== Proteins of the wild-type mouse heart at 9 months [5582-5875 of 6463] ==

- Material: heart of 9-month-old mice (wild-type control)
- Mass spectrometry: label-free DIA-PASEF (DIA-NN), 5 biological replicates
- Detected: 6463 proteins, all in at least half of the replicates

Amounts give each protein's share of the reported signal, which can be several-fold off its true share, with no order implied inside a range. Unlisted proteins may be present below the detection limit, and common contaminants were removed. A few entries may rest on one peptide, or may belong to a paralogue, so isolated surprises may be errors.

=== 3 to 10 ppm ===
- Atg12 (Ubiquitin-like protein ATG12)
- C1qa (Complement C1q subcomponent subunit A)
- Cdc42bpa (Serine/threonine-protein kinase MRCK alpha)
- Cfap58 (Cilia- and flagella-associated protein 58)
- Ciao2a (Cytosolic iron-sulfur assembly component 2A)
- Ddx60 (DExD/H box helicase 60)
- Edem3 (ER degradation-enhancing alpha-mannosidase-like protein 3)
- Ep300 (Histone acetyltransferase p300)
- Epb41l5 (Band 4.1-like protein 5)
- Ercc2 (General transcription and DNA repair factor IIH helicase subunit XPD)
- Fam50a (Protein FAM50A)
- Fez2 (Fasciculation and elongation protein zeta-2)
- Grk5 (G protein-coupled receptor kinase 5)
- Ifnar2 (Interferon alpha/beta receptor 2)
- Itprid2 (Protein ITPRID2)
- Lin7a (Protein lin-7 homolog A)
- Magi1 (Membrane-associated guanylate kinase, WW and PDZ domain-containing protein 1)
- Mrm1 (rRNA methyltransferase 1, mitochondrial)
- Naa30 (N-alpha-acetyltransferase 30)
- Nav1 (Neuron navigator 1)
- Nelfa (Negative elongation factor A)
- Nelfe (Negative elongation factor E)
- Nsun6 (tRNA (cytosine(72)-C(5))-methyltransferase NSUN6)
- Pcsk1n (ProSAAS)
- Plekhf1 (Pleckstrin homology domain-containing family F member 1)
- Ppm1l (Protein phosphatase 1L)
- Prpf40b (Pre-mRNA-processing factor 40 homolog B)
- Rbm4b (RNA-binding protein 4B)
- Rnase4 (Ribonuclease 4)
- S100a8 (Protein S100-A8)
- Scgb1a1 (Uteroglobin)
- Slc25a23 (Mitochondrial adenyl nucleotide antiporter SLC25A23)
- Slc35b1 (Solute carrier family 35 member B1)
- Slx9 (Ribosome biogenesis protein SLX9 homolog)
- Snrpf (Small nuclear ribonucleoprotein F)
- Sulf2 (Extracellular sulfatase Sulf-2)
- Tbce (Tubulin-specific chaperone E)
- Tsen34 (tRNA-splicing endonuclease subunit Sen34)
- Tssc4 (U5 small nuclear ribonucleoprotein TSSC4)
- Wdr41 (WD repeat-containing protein 41)
- Wdr59 (GATOR2 complex protein WDR59)
- Zbtb7a (Zinc finger and BTB domain-containing protein 7A)

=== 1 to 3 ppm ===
- 2310009B15Rik (RIKEN cDNA 2310009B15 gene)
- Abca7 (ATP-binding cassette sub-family A member 7)
- Abhd18 (Protein ABHD18)
- Acsl3 (Fatty acid CoA ligase Acsl3)
- Actr8 (Actin-related protein 8)
- Aebp1 (Adipocyte enhancer-binding protein 1)
- Agap3 (Arf-GAP with GTPase, ANK repeat and PH domain-containing protein 3)
- Alg1 (Chitobiosyldiphosphodolichol beta-mannosyltransferase)
- Alg11 (GDP-Man:Man(3)GlcNAc(2)-PP-Dol alpha-1,2-mannosyltransferase)
- Alg12 (Dol-P-Man:Man(7)GlcNAc(2)-PP-Dol alpha-1,6-mannosyltransferase)
- Angel2 (Protein angel homolog 2)
- Apbb1 (Amyloid beta precursor protein binding family B member 1)
- Apbb1ip (Amyloid beta A4 precursor protein-binding family B member 1-interacting protein)
- Apobec3 (DNA dC->dU-editing enzyme APOBEC-3)
- Apoc2 (Apolipoprotein C-II)
- Apof (Apolipoprotein F)
- Arhgap26 (Rho GTPase-activating protein 26)
- Arhgap39 (Rho GTPase-activating protein 39)
- Arhgef15 (Rho guanine nucleotide exchange factor 15)
- Arl6 (ADP-ribosylation factor-like protein 6)
- Asb10 (Ankyrin repeat and SOCS box protein 10)
- Atp7a (Copper-transporting ATPase 1)
- Atr (Serine/threonine-protein kinase ATR)
- Atxn3 (Ataxin-3)
- Basp1 (Brain acid soluble protein 1)
- BC004004 (cDNA sequence BC004004)
- Bcar1 (Breast cancer anti-estrogen resistance protein 1)
- Bcl3 (B-cell lymphoma 3 protein homolog)
- Bet1 (BET1 homolog)
- Bud31 (Protein BUD31 homolog)
- C1ra (Complement C1r-A subcomponent)
- Camk2b (Calcium/calmodulin-dependent protein kinase type II subunit beta)
- Carmil1 (F-actin-uncapping protein LRRC16A)
- Casp9 (Caspase-9)
- Cblb (E3 ubiquitin-protein ligase CBL-B)
- Ccdc167 (Coiled-coil domain-containing protein 167)
- Ccdc28a (Coiled-coil domain containing 28A)
- Ccdc97 (Coiled-coil domain-containing protein 97)
- Cfap36 (Cilia- and flagella-associated protein 36)
- Cfap418 (Cilia- and flagella-associated protein 418)
- Chd1l (Chromodomain-helicase-DNA-binding protein 1-like)
- Chmp6 (Charged multivesicular body protein 6)
- Chtop (Chromatin target of PRMT1 protein)
- Cic (Protein capicua homolog)
- Clec10a (C-type lectin domain family 10 member A)
- Clec3b (Tetranectin)
- Cnksr3 (Connector enhancer of kinase suppressor of ras 3)
- Cnot7 (CCR4-NOT transcription complex subunit 7)
- Commd6 (COMM domain-containing protein 6)
- Cops7b (COP9 signalosome complex subunit 7b)
- Cox18 (Cytochrome c oxidase assembly protein COX18, mitochondrial)
- Cpe (Carboxypeptidase E)
- Cradd (Death domain-containing protein CRADD)
- Crtap (Cartilage-associated protein)
- Crtc3 (CREB-regulated transcription coactivator 3)
- Cul9 (Cullin-9)
- Cwf19l2 (CWF19-like protein 2)
- Dbr1 (Lariat debranching enzyme)
- Dcaf5 (DDB1- and CUL4-associated factor 5)
- Ddx24 (ATP-dependent RNA helicase DDX24)
- Depdc7 (DEP domain-containing protein 7)
- Dgat2 (Diacylglycerol O-acyltransferase 2)
- Dgke (Diacylglycerol kinase epsilon)
- Dhps (Deoxyhypusine synthase)
- Dmac2 (Distal membrane-arm assembly complex protein 2)
- Dpf2 (Zinc finger protein ubi-d4)
- Dph1 (2-(3-amino-3-carboxypropyl)histidine synthase subunit 1)
- Dusp28 (Dual specificity phosphatase 28)
- Ednra (Endothelin-1 receptor)
- Efemp1 (EGF-containing fibulin-like extracellular matrix protein 1)
- Efhd1 (EF-hand domain-containing protein D1)
- Efnb1 (Ephrin-B1)
- Emc6 (ER membrane protein complex subunit 6)
- Ercc4 (DNA repair endonuclease XPF)
- Ergic2 (Endoplasmic reticulum-Golgi intermediate compartment protein 2)
- F6ZGI7
- Fam174b (Membrane protein FAM174B)
- Fam177a1 (Protein FAM177A1)
- Fbxl15 (F-box/LRR-repeat protein 15)
- Frk (Tyrosine-protein kinase FRK)
- Ftsj3 (pre-rRNA 2'-O-ribose RNA methyltransferase FTSJ3)
- Gnb4 (Guanine nucleotide-binding protein subunit beta-4)
- Gnb5 (Guanine nucleotide-binding protein subunit beta-5)
- Golga1 (Golgin subfamily A member 1)
- Golph3 (Golgi phosphoprotein 3)
- Gpr107 (Protein GPR107)
- Gpsm3 (G-protein-signaling modulator 3)
- Gtpbp6 (Putative GTP-binding protein 6)
- Hbq1b (Globin d1)
- Hpdl (4-hydroxyphenylpyruvate dioxygenase-like protein)
- Icmt (Protein-S-isoprenylcysteine O-methyltransferase)
- Ift22 (Intraflagellar transport protein 22 homolog)
- Ift25 (Intraflagellar transport protein 25 homolog)
- Ighv1-81 (Immunoglobulin heavy variable 1-81)
- Ighv2-9-1 (Immunoglobulin heavy variable 2-9-1)
- Ighv6-5 (Immunoglobulin heavy variable V6-5)
- Ipo13 (Importin-13)
- Jph1 (Junctophilin-1)
- Kctd10 (BTB/POZ domain-containing adapter for CUL3-mediated RhoA degradation protein 3)
- Klhdc4 (Kelch domain-containing protein 4)
- Kmt2d (Histone-lysine N-methyltransferase 2D)
- Krr1 (KRR1 small subunit processome component homolog)
- Kti12 (Protein KTI12 homolog)
- Lmbrd1 (Lysosomal cobalamin transport escort protein LMBD1)
- Lmod1 (Leiomodin-1)
- Lrrc25 (Leucine-rich repeat-containing protein 25)
- Lrsam1 (E3 ubiquitin-protein ligase LRSAM1)
- Maea (E3 ubiquitin-protein transferase MAEA)
- Malsu1 (Mitochondrial assembly of ribosomal large subunit protein 1)
- Mark3 (MAP/microtubule affinity-regulating kinase 3)
- Mettl16 (RNA N(6)-adenosine-methyltransferase METTL16)
- Mettl2 (tRNA N(3)-cytidine methyltransferase METTL2)
- Mib2 (E3 ubiquitin-protein ligase MIB2)
- Micu2 (Calcium uptake protein 2, mitochondrial)
- Mindy2 (Ubiquitin carboxyl-terminal hydrolase MINDY-2)
- Mlxipl (Carbohydrate-responsive element-binding protein)
- Mmgt1 (ER membrane protein complex subunit 5)
- Mpp2 (MAGUK p55 subfamily member 2)
- Mtmr14 (Phosphatidylinositol-3,5-bisphosphate 3-phosphatase MTMR14)
- Mvb12a (Multivesicular body subunit 12A)
- Myo1f (Unconventional myosin-If)
- Myo5a (Unconventional myosin-Va)
- Nckipsd (NCK-interacting protein with SH3 domain)
- Ncoa2 (Nuclear receptor coactivator 2)
- Ndrg4 (Protein NDRG4)
- Nedd1 (Protein NEDD1)
- Nhsl3 (NHS-like protein 3)
- Nmt2 (Glycylpeptide N-tetradecanoyltransferase 2)
- Nol6 (Nucleolar protein 6)
- Nop9 (Nucleolar protein 9)
- Npr3 (Atrial natriuretic peptide receptor 3)
- Nrip2 (Nuclear receptor-interacting protein 2)
- Nudt15 (Nucleotide triphosphate diphosphatase NUDT15)
- Oas1a (2'-5'-oligoadenylate synthase 1A)
- Osgepl1 (tRNA N6-adenosine threonylcarbamoyltransferase, mitochondrial)
- P2rx7 (P2X purinoceptor 7)
- Pagr1a (PAXIP1-associated glutamate-rich protein 1A)
- Parp16 (Protein mono-ADP-ribosyltransferase PARP16)
- Pcid2 (PCI domain-containing protein 2)
- Pde4d (3',5'-cyclic-AMP phosphodiesterase 4D)
- Pde4dip (Myomegalin)
- Pex12 (Peroxisome assembly protein 12)
- Pex13 (Peroxisomal membrane protein PEX13)
- Phip (PH-interacting protein)
- Phospho2 (Pyridoxal phosphate phosphatase PHOSPHO2)
- Plgrkt (Plasminogen receptor (KT))
- Plxna4 (Plexin-A4)
- Pnpla2 (Patatin-like phospholipase domain-containing protein 2)
- Polb (DNA polymerase beta)
- Polr1c (DNA-directed RNA polymerases I and III subunit RPAC1)
- Polr2h (DNA-directed RNA polymerases I, II, and III subunit RPABC3)
- Polr2i (DNA-directed RNA polymerase II subunit RPB9)
- Polr2j (DNA-directed RNA polymerase II subunit RPB11)
- Polr3a (DNA-directed RNA polymerase subunit)
- Ppwd1 (Peptidylprolyl isomerase domain and WD repeat-containing protein 1)
- Prmt3 (Protein arginine N-methyltransferase 3)
- Prox1 (Prospero homeobox protein 1)
- Psmg3 (Proteasome assembly chaperone 3)
- Pwp2 (Periodic tryptophan protein 2 homolog)
- Pxmp4 (Peroxisomal membrane protein 4)
- Q3TQI7 (Splicing factor C9orf78 homolog)
- Q8WUR0 (Protein C19orf12 homolog)
- Q91WE4 (UPF0729 protein C18orf32 homolog)
- Q922M7 (Ashwin)
- Rab23 (Ras-related protein Rab-23)
- Rab3d (Ras-related protein Rab-3D)
- Ralbp1 (RalA-binding protein 1)
- Rapgef5 (Rap guanine nucleotide exchange factor 5)
- Rbks (Ribokinase)
- Rbm12b2 (RNA-binding protein 12B-B)
- Rbm42 (RNA-binding protein 42)
- Rbm5 (RNA-binding protein 5)
- Rex1bd (Required for excision 1-B domain-containing protein)
- Rfc5 (Replication factor C subunit 5)
- Rnaseh2a (Ribonuclease H2 subunit A)
- Rnaseh2c (Ribonuclease H2 subunit C)
- Rpf2 (Ribosome production factor 2 homolog)
- Rpl22l1 (Ribosomal protein eL22-like 1)
- Rpp25l (Ribonuclease P protein subunit p25-like protein)
- Rprd1a (Regulation of nuclear pre-mRNA domain-containing protein 1A)
- S100b (Protein S100-B)
- S1pr1 (Sphingosine 1-phosphate receptor 1)
- Saal1 (Protein SAAL1)
- Sdc1 (Syndecan-1)
- Sdhaf3 (Succinate dehydrogenase assembly factor 3, mitochondrial)
- Septin6 (Septin-6)
- Sh2d4a (SH2 domain-containing protein 4A)
- Slc15a4 (Solute carrier family 15 member 4)
- Slc26a6 (Solute carrier family 26 member 6)
- Slc28a2 (Sodium/nucleoside cotransporter 2)
- Slc35e1 (Solute carrier family 35 member E1)
- Slc38a10 (Solute carrier family 38 member 10)
- Slc4a7 (Sodium bicarbonate cotransporter 3)
- Slc6a6 (Sodium- and chloride-dependent taurine transporter)
- Slc7a5 (Large neutral amino acids transporter small subunit 1)
- Smap1 (Stromal membrane-associated protein 1)
- Smco1 (Single-pass membrane and coiled-coil domain-containing protein 1)
- Smim7 (Small integral membrane protein 7)
- Smurf2 (E3 ubiquitin-protein ligase SMURF2)
- Snrk (SNF-related serine/threonine-protein kinase)
- Sos2 (Son of sevenless homolog 2)
- Sp3 (Transcription factor Sp3)
- Spast (Spastin)
- Spg11 (Spatacsin)
- Srcap (Snf2-related CREBBP activator protein)
- Srxn1 (Sulfiredoxin-1)
- Stk11ip (Serine/threonine-protein kinase 11-interacting protein)
- Stn1 (CST complex subunit STN1)
- Stx18 (Syntaxin-18)
- Syn1 (Synapsin-1)
- Taf9b (Transcription initiation factor TFIID subunit 9B)
- Tanc1 (Protein TANC1)
- Tdrd7 (Tudor domain-containing protein 7)
- Tekt3 (Tektin-3)
- Tfcp2 (Alpha-globin transcription factor CP2)
- Tgfbrap1 (Transforming growth factor-beta receptor-associated protein 1)
- Thap4 (Peroxynitrite isomerase THAP4)
- Thoc7 (THO complex subunit 7 homolog)
- Tmem179b (Transmembrane protein 179B)
- Tmem41a (Transmembrane protein 41A)
- Tmub1 (Transmembrane and ubiquitin-like domain-containing protein 1)
- Tnfaip8l2 (Tumor necrosis factor alpha-induced protein 8-like protein 2)
- Tnfsf11 (Tumor necrosis factor ligand superfamily member 11)
- Toe1 (Target of EGR1 protein 1)
- Tor2a (Torsin-2A)
- Trim2 (Tripartite motif-containing protein 2)
- Trim63 (E3 ubiquitin-protein ligase TRIM63)
- Trpc2 (Short transient receptor potential channel 2)
- Trub2 (Pseudouridylate synthase TRUB2, mitochondrial)
- Tsc22d3 (TSC22 domain family protein 3)
- Tubgcp4 (Gamma-tubulin complex component 4)
- Ube2e2 (Ubiquitin-conjugating enzyme E2 E2)
- Ubp1 (Upstream-binding protein 1)
- Uimc1 (BRCA1-A complex subunit RAP80)
- Upf3b (UPF3 regulator of nonsense transcripts homolog B (yeast))
- Usp16 (Ubiquitin carboxyl-terminal hydrolase 16)
- Utp18 (U3 small nucleolar RNA-associated protein 18 homolog)
- Vamp4 (Vesicle-associated membrane protein 4)
- Vezf1 (Vascular endothelial zinc finger 1)
- Vhl (von Hippel-Lindau disease tumor suppressor)
- Vma22 (Vacuolar ATPase assembly protein VMA22)
- Vps37a (Vacuolar protein sorting-associated protein 37A)
- Vps37c (Vacuolar protein sorting-associated protein 37C)
- Vps50 (Syndetin)
- Vrk3 (Serine/threonine-protein kinase VRK3)
- Whr1 (Winged helix repair factor 1)
- Xxylt1 (Xyloside xylosyltransferase 1)
- Yif1b (Protein YIF1B)
- Yipf6 (Protein YIPF6)
- Zfand2b (AN1-type zinc finger protein 2B)
- Zfyve16 (Zinc finger FYVE domain-containing protein 16)
- Zfyve19 (Abscission/NoCut checkpoint regulator)